## HPX – Hemopexin in Equus caballus

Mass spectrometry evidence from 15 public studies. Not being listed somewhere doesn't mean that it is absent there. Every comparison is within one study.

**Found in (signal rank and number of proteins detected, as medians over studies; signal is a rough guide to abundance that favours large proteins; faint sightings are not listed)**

  blood serum | rank 12 of 23 (1 study)
  blood plasma | rank 28 of 110 (2 studies, 13 to 44)
  endometrium | rank 140 of 2000 (1 study)
  peritoneal fluid | rank 34 of 100 (1 study)
  left atrium | rank 190 of 3100 (3 studies, 150 to 420)
  common digital extensor tendon | rank 220 of 3800 (1 study)
  right atrium | rank 240 of 3900 (2 studies, 120 to 350)
  superficial digital flexor tendon | rank 270 of 4600 (1 study)
  deep digital flexor tendon | rank 270 of 3900 (1 study)
  articular cartilage | rank 290 of 3000 (1 study)
  right ventricle | rank 470 of 4600 (1 study)
  left ventricle | rank 450 of 3600 (2 studies, 290 to 610)
  dental pulp | rank 240 of 880 (1 study)
  uterine fluid | rank 170 of 360 (1 study)
  synovial fluid | rank 220 of 420 (2 studies, 22 to 410)
  seminal plasma | rank 290 of 550 (1 study)

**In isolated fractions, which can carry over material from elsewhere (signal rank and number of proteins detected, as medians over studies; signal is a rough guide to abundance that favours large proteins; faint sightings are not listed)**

  blood plasma, depleted of abundant proteins | rank 35 of 930 (1 study)